Title: TG 20:3_38:6

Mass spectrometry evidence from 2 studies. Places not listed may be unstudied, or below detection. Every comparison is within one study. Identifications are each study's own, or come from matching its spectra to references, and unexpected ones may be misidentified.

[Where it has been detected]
- liver (Mus musculus)  1 study
- liver tumor (Mus musculus)  1 study

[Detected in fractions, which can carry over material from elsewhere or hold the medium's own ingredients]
- SH-SY5Y cells, endolysosomes (Homo sapiens)  1 study

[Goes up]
- high fat diet vs control diet, both PBS injected [liver of adult male C57BL/6N mice]: 11× (n=4)
- tumor vs adjacent liver, high fat diet with diethylnitrosamine [hepatocellular carcinoma tumor tissue of adult male C57BL/6N mice vs liver of adult male C57BL/6N mice]: 3.1× (n=4)